## TG 16:1_34:2

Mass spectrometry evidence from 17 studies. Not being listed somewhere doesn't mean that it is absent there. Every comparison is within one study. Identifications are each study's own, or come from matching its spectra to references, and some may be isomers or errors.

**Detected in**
- blood plasma (Homo sapiens); 4 studies
- liver (Mus musculus); 2 studies
- blood serum (Bos taurus); 1 study
- melanoma xenograft tumor (Homo sapiens with Mus musculus); 1 study
- blood serum (Homo sapiens); 1 study
- umbilical cord blood plasma (Homo sapiens); 1 study
- MCF-7 cells (Homo sapiens); 1 study
- T-47D cells (Homo sapiens); 1 study
- A549 cells (Homo sapiens); 1 study
- T3M4 cells (Homo sapiens); 1 study
- bone marrow-derived macrophages (Mus musculus); 1 study
- liver tumor (Mus musculus); 1 study
- blood plasma (Mus musculus); 1 study
- white adipose tissue (Myotis lucifugus); 1 study
- liver (Rattus norvegicus); 1 study

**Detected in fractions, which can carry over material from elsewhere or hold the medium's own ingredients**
- SH-SY5Y cells, endolysosomes (Homo sapiens); 1 study

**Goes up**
- acetylated LDL preload vs untreated, in bone marrow-derived macrophages from male C57BL/6J mice: 21x (n=4)
- TLR2 ligand (48 h) vs untreated, in bone marrow-derived macrophages from male C57BL/6J mice: 4.5x (n=4)
- TLR3 ligand (48 h) vs untreated, in bone marrow-derived macrophages from male C57BL/6J mice: 13x (n=4)
- TLR4 ligand (48 h) vs untreated, in bone marrow-derived macrophages from male C57BL/6J mice: 56x (n=4); this study has 7 more such comparisons
- TLR2 ligand (24 h) vs untreated, in bone marrow-derived macrophages differentiated in culture from C57BL/6J mice: 2x (n=4)
- TLR7 ligand (24 h) vs untreated, in bone marrow-derived macrophages differentiated in culture from C57BL/6J mice: 2x (n=4)
- TLR9 ligand (24 h) vs untreated, in bone marrow-derived macrophages differentiated in culture from C57BL/6J mice: 2.2x (n=4)
- TLR2 ligand (48 h) vs untreated, in bone marrow-derived macrophages differentiated in culture from C57BL/6J mice: 5.5x (n=4); this study has 4 more such comparisons
- TLR2 ligand (48 h) vs untreated, wild type, in bone marrow-derived macrophages from C57BL/6J mice: 5.1x (n=4)
- TLR3 ligand (48 h) vs untreated, wild type, in bone marrow-derived macrophages from C57BL/6J mice: 3.9x (n=3)
- TLR4 ligand (48 h) vs untreated, wild type, in bone marrow-derived macrophages from C57BL/6J mice: 7.7x (n=4)
- TLR2 ligand (48 h) vs untreated, in bone marrow-derived macrophages from C57BL/6J mice: 5.1x (n=4)
- TLR3 ligand (48 h) vs untreated, in bone marrow-derived macrophages from C57BL/6J mice: 13x (n=4)
- TLR4 ligand (48 h) vs untreated, in bone marrow-derived macrophages from C57BL/6J mice: 10x (n=4)
- TLR7 ligand (48 h) vs untreated, in bone marrow-derived macrophages from C57BL/6J mice: 19x (n=4)
- TLR9 ligand (48 h) vs untreated, in bone marrow-derived macrophages from C57BL/6J mice: 7x (n=4)
- interferon-gamma vs untreated, in bone marrow-derived macrophages from C57BL/6J mice, wild-type: 2.1x (n=4)
- TLR3 ligand vs untreated, in bone marrow-derived macrophages from C57BL/6J mice, wild-type: 3.1x (n=4)
- TLR4 ligand vs untreated, in bone marrow-derived macrophages from C57BL/6J mice, wild-type: 3.6x (n=4)
- TLR4 ligand plus interferon-gamma vs untreated, in bone marrow-derived macrophages from C57BL/6J mice, wild-type: 11x (n=4); this study has 3 more such comparisons
- high fat diet vs control diet, both PBS injected, in liver of adult male C57BL/6N mice: 5x (n=4)

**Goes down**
- long-chain triglyceride ketogenic diet vs control diet, in plasma of mice bearing A375 human melanoma xenografts: 1.7x (n=11)
- LCT-MCT ketogenic diet vs control diet, in plasma of mice bearing A375 human melanoma xenografts: 1.9x (n=10)
- giredestrant (1 nM, 7 days) vs DMSO, in human T-47D breast cancer cells: 1.5x (n=4)
- giredestrant plus palbociclib (7 days) vs DMSO, in human T-47D breast cancer cells: 3x (n=4)